# YOR131C (Uncharacterized hydrolase YOR131C), Saccharomyces cerevisiae

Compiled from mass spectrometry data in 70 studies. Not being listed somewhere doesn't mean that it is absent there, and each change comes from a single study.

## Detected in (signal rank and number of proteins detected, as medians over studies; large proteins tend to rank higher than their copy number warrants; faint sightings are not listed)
cultured cells  #1200 of 3400 (64 studies, middle half 1000 to 1500)

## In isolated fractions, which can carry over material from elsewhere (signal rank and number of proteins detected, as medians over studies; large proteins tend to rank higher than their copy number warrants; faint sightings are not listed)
cultured cells, nucleus  #690 of 3300 (1 study)
cultured cells, mitochondria  #720 of 2800 (3 studies, 430 to 810)
cultured cells, carbonate-washed membranes  #760 of 2900 (1 study)
cultured cells, 3,000 g pellet  #950 of 3900 (1 study)
cultured cells, 1,000 g pellet  #1000 of 3900 (1 study)

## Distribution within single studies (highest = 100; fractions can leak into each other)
fractions of cultured cells: carbonate-washed membranes 100, ER membranes, Rtn1 immunoisolation 60, whole 47, crude membranes 47
fractions of cultured cells: 3,000 g pellet 100, 1,000 g pellet 85, cytosol 25, 6,000 g pellet 23, down to 24,000 g pellet 2

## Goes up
Saccharomyces cerevisiae cells; Hsf1 depletion with Msn2/Msn4 deletion vs wild type, at 37 °C for 60 min: 3x (n=3)
Saccharomyces cerevisiae anchor-away strain cells; 42 °C for 30 min vs 25 °C, control strain: 4.8x (n=3)
Saccharomyces cerevisiae anchor-away strain cells; 42 °C for 30 min vs 25 °C, Hsf1-depleted Msn2/4-deleted cells: 3.7x (n=3)
Saccharomyces cerevisiae BY4741 cells grown in YPD; tif51A-3 eIF5A mutant vs wild-type, both at 25°C: 1.7x (n=3)
clarified lysate of Saccharomyces cerevisiae BY4742 cells from log-phase culture; desiccated and rehydrated soluble fraction vs total lysate: 2.5x (n=3)
mitochondria isolated from Saccharomyces cerevisiae YPH499 cells; 37 °C vs 23 °C in wild type: 2.1x (n=4)

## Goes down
soluble fraction of Saccharomyces cerevisiae cultures; 46 °C for 30 min vs 25 °C: quantified only in 25 °C (n=3)
mitochondria isolated from Saccharomyces cerevisiae YPH499 cells; Sam37 S194E,S199E,T201E phosphomimetic mutant vs wild type, both at 37 °C: 1.9x (n=4)

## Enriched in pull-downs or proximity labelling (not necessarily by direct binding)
anti-ALFA pull-downs from Saccharomyces cerevisiae cells; ALFA-tagged Lcb1 lacking transmembrane helix 1 pull-down vs untagged control pull-down: 2.8x (n=3)

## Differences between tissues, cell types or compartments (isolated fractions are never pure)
Saccharomyces cerevisiae cells expressing Elo3 bait grown in SCD complete medium; Elo3-isolated ER membranes vs whole cell lysate: 2x higher (n=3)
Saccharomyces cerevisiae cells expressing Rtn1 bait grown in SCD complete medium; Rtn1-isolated ER membranes vs whole cell lysate: 2.5x higher (n=3)